Drosophila melanogaster Cpr64Aa – Cuticular protein 64Aa

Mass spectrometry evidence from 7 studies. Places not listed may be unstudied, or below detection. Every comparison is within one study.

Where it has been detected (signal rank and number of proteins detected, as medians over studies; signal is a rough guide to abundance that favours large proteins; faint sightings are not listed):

- head | rank 290 of 5300 (3 studies, 69 to 1000)
- flight muscle | rank 310 of 2200 (1 study)
- whole body | rank 840 of 4900 (2 studies, 650 to 1000)
- female reproductive tract | rank 670 of 1700 (1 study)

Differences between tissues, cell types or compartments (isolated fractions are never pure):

- jump muscle vs flight muscle — Drosophila melanogaster — 1.4x higher (n=2)